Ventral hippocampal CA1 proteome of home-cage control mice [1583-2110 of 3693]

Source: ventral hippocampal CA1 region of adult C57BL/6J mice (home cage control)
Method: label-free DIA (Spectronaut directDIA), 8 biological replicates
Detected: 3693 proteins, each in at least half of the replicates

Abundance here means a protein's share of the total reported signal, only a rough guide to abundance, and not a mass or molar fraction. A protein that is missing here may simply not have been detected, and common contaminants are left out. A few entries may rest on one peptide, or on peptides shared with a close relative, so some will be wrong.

Tmem9b — 73 ppm
Smap1 — 73 ppm
Klc2 — 73 ppm
Tecpr1 — 73 ppm
Kpna3 — 73 ppm
Dclk2 — 73 ppm
Tmsb4x — 73 ppm
Rap1b — 73 ppm
Htra2 — 73 ppm
Svip — 73 ppm
Mecr — 72 ppm
Rps29 — 72 ppm
Plxna1 — 72 ppm
Mccc1 — 72 ppm
Lrrc7 — 72 ppm
G3bp1 — 72 ppm
Ergic1 — 72 ppm
Diras1 — 72 ppm
Sec14l2 — 72 ppm
Vcpip1 — 72 ppm
Rab4b — 72 ppm
Dcaf7 — 72 ppm
Mlf2 — 72 ppm
Rsu1 — 72 ppm
Eif4a3 — 72 ppm
Ehd1 — 71 ppm
Anxa2 — 71 ppm
Pmpcb — 71 ppm
Fn3krp — 71 ppm
Stam — 71 ppm
Mapre1 — 71 ppm
Shank2 — 71 ppm
Aplp1 — 71 ppm
Dazap1 — 71 ppm
Ethe1 — 71 ppm
Nudt2 — 71 ppm
Hcn1 — 71 ppm
Ap3s1 — 71 ppm
Slc30a3 — 71 ppm
Gss — 71 ppm
Drg2 — 71 ppm
Grpel1 — 71 ppm
Stub1 — 71 ppm
Macrod1 — 71 ppm
Hnmt — 71 ppm
Cyb5a — 71 ppm
Bcl2l13 — 71 ppm
Elmo2 — 71 ppm
Kif5b — 70 ppm
Tbc1d10b — 70 ppm
Tsc22d1 — 70 ppm
Camk4 — 70 ppm
Tom1 — 70 ppm
Crat — 70 ppm
Nomo1 — 70 ppm
Gyg1 — 70 ppm
Apoa1 — 70 ppm
Puf60 — 70 ppm
Rdx — 70 ppm
Adgrl3 — 70 ppm
Nrxn3 — 70 ppm
Clpp — 69 ppm
Hap1 — 69 ppm
Mpc1 — 69 ppm
Gria3 — 69 ppm
Dlgap3 — 69 ppm
Strn3 — 69 ppm
Fsd1 — 69 ppm
Tmem30a — 69 ppm
Cpne4 — 69 ppm
C2cd2l — 69 ppm
Eloc — 68 ppm
Irgq — 68 ppm
Arfip2 — 68 ppm
Wdr48 — 68 ppm
Ociad2 — 68 ppm
Cyria — 68 ppm
Pts — 68 ppm
Tra2b — 68 ppm
Nln — 67 ppm
Wdr77 — 67 ppm
Upf1 — 67 ppm
Ephx1 — 67 ppm
Eif3f — 67 ppm
Smpd3 — 67 ppm
Gspt1 — 67 ppm
Gcn1 — 67 ppm
Rabif — 67 ppm
Tcp11l1 — 67 ppm
Gabrb2 — 67 ppm
Chp1 — 67 ppm
Camk1d — 67 ppm
Relch — 67 ppm
Ufd1 — 67 ppm
Fam171a2 — 67 ppm
Ggct — 67 ppm
Strn4 — 66 ppm
Nadk2 — 66 ppm
Elavl3 — 66 ppm
Brsk2 — 66 ppm
Cops5 — 66 ppm
Igsf21 — 66 ppm
Trmt112 — 66 ppm
Rimbp2 — 66 ppm
Tfam — 66 ppm
Snx4 — 66 ppm
Dctn3 — 66 ppm
Cacna1e — 66 ppm
Cd99l2 — 66 ppm
Dnajc5 — 66 ppm
Anln — 66 ppm
U2af2 — 65 ppm
Pnp — 65 ppm
Ufc1 — 65 ppm
Rida — 65 ppm
Sorbs1 — 65 ppm
Septin4 — 65 ppm
Gprc5b — 65 ppm
Sh3glb1 — 65 ppm
Cryl1 — 65 ppm
Eif5a — 65 ppm
Aacs — 65 ppm
Fbxo41 — 65 ppm
Celf2 — 65 ppm
Pitpnb — 64 ppm
Crkl — 64 ppm
Khdrbs3 — 64 ppm
Syne2 — 64 ppm
Map6d1 — 64 ppm
Ndufab1 — 64 ppm
Fkbp8 — 64 ppm
Htt — 64 ppm
Epm2aip1 — 64 ppm
Celf4 — 64 ppm
Osbp — 64 ppm
Rbm8a — 64 ppm
Vwa5a — 64 ppm
Bri3bp — 64 ppm
Arpin — 64 ppm
Psmd7 — 64 ppm
Scn9a — 64 ppm
Braf — 64 ppm
Uba3 — 64 ppm
Lamp1 — 63 ppm
Ist1 — 63 ppm
Prpf19 — 63 ppm
Sptb — 63 ppm
Atg3 — 63 ppm
Rpl21 — 63 ppm
Ociad1 — 63 ppm
Prune1 — 63 ppm
Nampt — 63 ppm
Prkaca — 63 ppm
Fam177a1 — 63 ppm
Tuba8 — 62 ppm
Huwe1 — 62 ppm
Ccdc6 — 62 ppm
Asah1 — 62 ppm
Farsa — 62 ppm
Col4a2 — 62 ppm
Hdac11 — 62 ppm
Dgkz — 62 ppm
Prrt2 — 62 ppm
Gja1 — 62 ppm
Hmgcl — 62 ppm
Cygb — 62 ppm
Rpl10 — 61 ppm
Ppfia2 — 61 ppm
Ntrk3 — 61 ppm
Cpsf7 — 61 ppm
Erlin2 — 61 ppm
Tubal3 — 61 ppm
Ccsap — 61 ppm
Gpc1 — 61 ppm
Rnf7 — 61 ppm
Scamp3 — 61 ppm
Alad — 61 ppm
Arf6 — 61 ppm
Rps27 — 61 ppm
Dmxl1 — 61 ppm
Rpl37a — 60 ppm
Micu3 — 60 ppm
Psd — 60 ppm
Dhx15 — 60 ppm
Arhgef7 — 60 ppm
Llgl1 — 60 ppm
Cdc42bpb — 60 ppm
Gsk3a — 60 ppm
Anxa3 — 60 ppm
Akr1e2 — 60 ppm
Ssr4 — 60 ppm
Cbr4 — 60 ppm
Exoc1 — 60 ppm
Camsap3 — 60 ppm
Txndc12 — 59 ppm
Mras — 59 ppm
Acap2 — 59 ppm
Fahd1 — 59 ppm
Vps53 — 59 ppm
Txndc5 — 59 ppm
Carmil2 — 59 ppm
Dnajb11 — 59 ppm
Trappc6b — 59 ppm
Rnmt — 59 ppm
Rac3 — 59 ppm
Tceal3 — 59 ppm
Aimp1 — 59 ppm
Vps18 — 59 ppm
Atat1 — 59 ppm
Mrpl12 — 58 ppm
Tagln — 58 ppm
Psmd12 — 58 ppm
Nans — 58 ppm
Prodh — 58 ppm
Srgap3 — 58 ppm
Asns — 58 ppm
Cuta — 58 ppm
Mpst — 58 ppm
Dynll1 — 58 ppm
Rps24 — 58 ppm
Rap1gap — 58 ppm
Tmx1 — 58 ppm
Sh3gl1 — 58 ppm
Acsl1 — 58 ppm
Trap1 — 57 ppm
Rab3gap1 — 57 ppm
Golga3 — 57 ppm
Tceal5 — 57 ppm
Trim9 — 57 ppm
Thnsl1 — 57 ppm
Mink1 — 56 ppm
Emc2 — 56 ppm
Kalrn — 56 ppm
Rab39b — 56 ppm
Acsl3 — 56 ppm
Gapvd1 — 56 ppm
Stx6 — 56 ppm
Pitpnm2 — 56 ppm
Slc44a2 — 56 ppm
Psme1 — 56 ppm
Coro7 — 56 ppm
Mdp1 — 56 ppm
Wdr54 — 56 ppm
Nat14 — 56 ppm
Syt3 — 56 ppm
Ocrl — 56 ppm
Tpm2 — 56 ppm
Ajm1 — 56 ppm
Rptor — 56 ppm
Tra2a — 56 ppm
Mark2 — 55 ppm
Nlgn2 — 55 ppm
Cpt1c — 55 ppm
Dnajc11 — 55 ppm
Pfdn1 — 55 ppm
Vps33a — 55 ppm
Crbn — 55 ppm
Ddah2 — 55 ppm
Cacnb4 — 55 ppm
Csnk2a2 — 55 ppm
Sez6l — 55 ppm
Psma8 — 55 ppm
Alyref — 55 ppm
Gabbr1 — 55 ppm
Fibcd1 — 55 ppm
Pabpn1 — 55 ppm
Skt — 55 ppm
Cnpy2 — 55 ppm
Prmt5 — 55 ppm
Katnal1 — 55 ppm
Nipsnap3b — 54 ppm
Cat — 54 ppm
Armc10 — 54 ppm
Phpt1 — 54 ppm
Psip1 — 54 ppm
Sh3bgrl — 54 ppm
Padi2 — 54 ppm
Eif2s3x — 54 ppm
Slc25a46 — 54 ppm
Actr1a — 54 ppm
Lman2 — 54 ppm
Cdh2 — 54 ppm
Nf1 — 54 ppm
Scn1a — 54 ppm
Epg5 — 54 ppm
Slc38a3 — 53 ppm
Dip2a — 53 ppm
G6pdx — 53 ppm
Mblac2 — 53 ppm
Sar1b — 53 ppm
Gltp — 53 ppm
Prpsap1 — 53 ppm
Asl — 53 ppm
Hnrnpll — 53 ppm
Pmpca — 53 ppm
Nrn1 — 53 ppm
Srrm2 — 53 ppm
Ube3a — 53 ppm
Rin1 — 53 ppm
Tusc2 — 53 ppm
Exoc4 — 53 ppm
Atpaf1 — 53 ppm
Rnps1 — 53 ppm
Srpk2 — 53 ppm
Eri3 — 52 ppm
Gfm1 — 52 ppm
Dek — 52 ppm
Plcg1 — 52 ppm
Trim46 — 52 ppm
Lactb — 52 ppm
Ptma — 52 ppm
Rab9a — 52 ppm
Ggps1 — 52 ppm
Mmab — 52 ppm
Sf1 — 52 ppm
Scn1b — 52 ppm
Kctd16 — 52 ppm
Pfdn6 — 52 ppm
Ghitm — 52 ppm
Nebl — 52 ppm
Hook3 — 52 ppm
Exoc2 — 52 ppm
Eftud2 — 51 ppm
Rab12 — 51 ppm
Hip1r — 51 ppm
Tbc1d8b — 51 ppm
Elp3 — 51 ppm
Luc7l3 — 51 ppm
Gga1 — 51 ppm
Nit2 — 51 ppm
Rcan1 — 51 ppm
Lgals1 — 51 ppm
Synj2bp — 51 ppm
Rtn4ip1 — 51 ppm
Kcnd2 — 51 ppm
Pak3 — 51 ppm
Mtmr1 — 51 ppm
Eif3d — 51 ppm
Fgd5 — 51 ppm
Pdap1 — 51 ppm
Ide — 51 ppm
S1pr1 — 51 ppm
Ube2v2 — 51 ppm
Fam120c — 51 ppm
Sarnp — 51 ppm
Nras — 51 ppm
Gpt — 51 ppm
Nudt9 — 50 ppm
Eea1 — 50 ppm
Strip1 — 50 ppm
Dhrs4 — 50 ppm
Brox — 50 ppm
Atcay — 50 ppm
Dpp3 — 50 ppm
Uba5 — 50 ppm
Oga — 50 ppm
Sgsm1 — 50 ppm
Pcdhga4 — 50 ppm
Fbl — 50 ppm
Usp7 — 50 ppm
Plch2 — 50 ppm
Slc30a1 — 50 ppm
Cd82 — 50 ppm
Rftn2 — 50 ppm
Hint3 — 50 ppm
Plbd2 — 50 ppm
Vps28 — 50 ppm
Vps50 — 49 ppm
Abhd6 — 49 ppm
Tpd52 — 49 ppm
Agpat3 — 49 ppm
Ablim1 — 49 ppm
Abhd14b — 49 ppm
Prnp — 49 ppm
Fam136a — 49 ppm
Snx5 — 49 ppm
Vps25 — 49 ppm
Pithd1 — 49 ppm
Dgke — 49 ppm
Clasp1 — 49 ppm
Cpne2 — 49 ppm
Eif5 — 49 ppm
Glg1 — 49 ppm
Nop56 — 49 ppm
Armc8 — 49 ppm
Myo6 — 49 ppm
Arfgef2 — 49 ppm
Hcfc1 — 49 ppm
Slc25a1 — 49 ppm
Clvs1 — 49 ppm
Tpd52l2 — 49 ppm
Dmac2l — 49 ppm
Ca4 — 49 ppm
Tnks1bp1 — 49 ppm
Ppp6c — 49 ppm
Eif6 — 48 ppm
Stxbp5l — 48 ppm
Dhodh — 48 ppm
Rbm39 — 48 ppm
Trio — 48 ppm
Larp1 — 48 ppm
Cntfr — 48 ppm
Tspan2 — 48 ppm
Stoml2 — 48 ppm
Slc27a1 — 48 ppm
Sar1a — 48 ppm
Pdxdc1 — 48 ppm
Ubl4a — 48 ppm
Rmdn3 — 48 ppm
Ufm1 — 48 ppm
Ppp6r2 — 48 ppm
Slc7a14 — 48 ppm
Csnk1d — 48 ppm
Pitpnc1 — 48 ppm
Cryz — 48 ppm
Mgst3 — 48 ppm
Bcat2 — 47 ppm
Erc1 — 47 ppm
Mrps34 — 47 ppm
Adam10 — 47 ppm
Tigar — 47 ppm
Faim2 — 47 ppm
Clns1a — 47 ppm
Pfdn5 — 47 ppm
Sf3a3 — 47 ppm
Sdc4 — 47 ppm
Brsk1 — 47 ppm
Scrn3 — 47 ppm
Acss2 — 47 ppm
Pmm1 — 47 ppm
Cbs — 47 ppm
Fbxo22 — 47 ppm
Nectin1 — 47 ppm
Chrm1 — 47 ppm
Prkaa1 — 46 ppm
Copg1 — 46 ppm
Suclg2 — 46 ppm
Crtc1 — 46 ppm
Tusc3 — 46 ppm
Ndufs6 — 46 ppm
Ubfd1 — 46 ppm
Cbx3 — 46 ppm
Cep170b — 46 ppm
Ttll12 — 46 ppm
Pdpk1 — 46 ppm
Pgam2 — 46 ppm
Itsn1 — 46 ppm
Rcn2 — 46 ppm
Uggt1 — 46 ppm
Ncs1 — 46 ppm
Adcy5 — 46 ppm
Dnajb1 — 46 ppm
Reep1 — 46 ppm
Capn5 — 45 ppm
Cul2 — 45 ppm
Pcyox1l — 45 ppm
Vwa8 — 45 ppm
Map1lc3b — 45 ppm
Emb — 45 ppm
Atp6v1g2 — 45 ppm
Gstz1 — 45 ppm
Cadps2 — 45 ppm
Uchl5 — 45 ppm
Slk — 45 ppm
Bzw1 — 45 ppm
Abce1 — 45 ppm
Bcas3 — 45 ppm
Rgs7bp — 45 ppm
Sec13 — 45 ppm
Vps33b — 45 ppm
Tmem160 — 45 ppm
Zfr — 44 ppm
Cpne1 — 44 ppm
Prkca — 44 ppm
Mpp3 — 44 ppm
Arfgef1 — 44 ppm
Marcksl1 — 44 ppm
Q8VE95, UPF0598 protein C8orf82 homolog — 44 ppm
Apbb1 — 44 ppm
Exoc5 — 44 ppm
Nme3 — 44 ppm
Plppr3 — 44 ppm
Slc25a51 — 44 ppm
Csnk1a1 — 44 ppm
Gmppa — 44 ppm
Mboat7 — 44 ppm
Npc2 — 44 ppm
Gripap1 — 44 ppm
Pef1 — 44 ppm
Ctnnd1 — 44 ppm
Ptgr2 — 43 ppm
Ckap4 — 43 ppm
Nedd4 — 43 ppm
Capza1 — 43 ppm
Cnnm1 — 43 ppm
Grm1 — 43 ppm
Rbbp9 — 43 ppm
Tmem43 — 43 ppm
Fyn — 43 ppm
Hdgfl3 — 43 ppm
Hnrnpf — 43 ppm
Arhgef10 — 43 ppm
Vps13c — 43 ppm
Naa15 — 43 ppm
Nedd4l — 43 ppm
Tsfm — 43 ppm
Adprs — 42 ppm
Jpt1 — 42 ppm
Pgm3 — 42 ppm
Erp44 — 42 ppm
Ppp1r12a — 42 ppm
Dgkq — 42 ppm
Clptm1 — 42 ppm
Fry — 42 ppm
Pick1 — 42 ppm
Stt3b — 42 ppm
Iqgap2 — 42 ppm
Grm7 — 42 ppm
Pptc7 — 42 ppm
Sart3 — 42 ppm
Stt3a — 42 ppm
Map2k2 — 42 ppm
Rabggtb — 42 ppm
Endog — 42 ppm
Tecr — 42 ppm
Kcna1 — 42 ppm
Dctn6 — 42 ppm
Cpsf6 — 42 ppm